# Dorsal root ganglion proteome of adult male mice 10 days after spared nerve injury versus sham surgery

Spared nerve injury transects the tibial and common peroneal branches of the sciatic nerve while leaving the sural branch intact, producing persistent neuropathic pain-like behaviour in mice. Lumbar L3–L5 dorsal root ganglia were taken whole from 12-week-old males after injury or sham surgery. These ganglia contain sensory neuron cell bodies, satellite glia, macrophages and blood vessels.

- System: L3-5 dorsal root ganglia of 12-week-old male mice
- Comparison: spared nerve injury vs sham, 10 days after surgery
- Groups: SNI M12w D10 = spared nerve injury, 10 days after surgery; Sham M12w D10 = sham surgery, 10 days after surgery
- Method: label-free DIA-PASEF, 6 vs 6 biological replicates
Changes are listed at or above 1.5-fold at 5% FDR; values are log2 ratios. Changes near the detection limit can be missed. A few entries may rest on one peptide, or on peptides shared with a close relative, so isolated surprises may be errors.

Of 9752 proteins compared, 29 were higher and 5 lower in “SNI M12w D10” than in “Sham M12w D10”.

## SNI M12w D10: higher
- Anxa10: +1.8, q=0.003
- Gpr151: +1.7, q=0.01
- Recql5: +1.5, q=0.02
- C1qb: +1.4, q=0.0001
- C1qa: +1.3, q=7e-05
- C1qc: +1.3, q=8e-05
- Sez6l: +1.1, q=0.0006
- Tmem254: +1.1, q=0.003
- Cyp1b1: +1.0, q=0.0002
- Gap43: +1.0, q=3e-06
- Skap2: +1.0, q=0.01
- Srxn1: +1.0, q=0.04
- Mnda: +1.0, q=0.04
- Pde1a: +1.0, q=8e-05
- Vgf: +0.9, q=0.005
- Flrt3: +0.8, q=0.001
- Gfra1: +0.8, q=0.007
- Tnik: +0.8, q=4e-05
- Trp53i11: +0.8, q=0.002
- Arg2: +0.7, q=0.005
- Rasgrf2: +0.7, q=0.0003
- Tnc: +0.7, q=0.02
- Nckap1l: +0.6, q=0.001
- Fyb1: +0.6, q=0.005
- Nadsyn1: +0.6, q=0.02
- Lgals3: +0.6, q=0.03
- Pde1c: +0.6, q=0.0007
- Tes: +0.6, q=0.008
- S100a11: +0.6, q=0.007

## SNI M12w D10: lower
- Fbp1: -0.9, q=0.002
- Kndc1: -0.7, q=0.04
- Ubtd1/Ubtd2: -0.7, q=0.01
- Htr3a: -0.6, q=0.002
- Vstm2l: -0.6, q=0.03

Several proteins are induced in axotomized sensory neurons and increase here: Gpr151, Sez6l, Gap43, VGF, Gfra1 and Flrt3. Complement C1q, Mnda and Nckap1l point to immune-cell infiltration.